## Arabidopsis thaliana At3g47120 Zinc finger CCCH domain-containing protein 42

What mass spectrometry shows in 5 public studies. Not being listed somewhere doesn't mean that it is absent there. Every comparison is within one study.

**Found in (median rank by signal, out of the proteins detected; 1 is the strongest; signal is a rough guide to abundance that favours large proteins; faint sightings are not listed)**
* seedling | no. 3500 of 5800 (1 study)
* seed | no. 5200 of 7800 (1 study)

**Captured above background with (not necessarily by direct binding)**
* SPL-GFP anti-GFP pull-down vs input — anti-GFP pull-downs from nuclear extracts of induced inflorescences of Arabidopsis thaliana pSPL:SPL-GFP pAP1:AP1-GR ap1 cal plants at 9 days after induction vs nuclear extracts of induced inflorescences of Arabidopsis thaliana pSPL:SPL-GFP pAP1:AP1-GR ap1 cal plants at 9 days after induction — 8-fold (n=4)
* PININ-TurboID vs TurboID-YFP control — streptavidin pull-downs from 10-day-old Arabidopsis thaliana seedlings — 7.4-fold (n=3)
* SR45-TurboID vs TurboID-YFP control — streptavidin pull-downs from 10-day-old Arabidopsis thaliana seedlings — quantified only in SR45-TurboID (n=3)
* ACINUS-VENUS-TurboID pull-down vs YFP-TurboID control pull-down — anti-GFP pull-downs from nucleus-enriched extracts of 10-day-old Arabidopsis thaliana seedlings — 10-fold (n=3)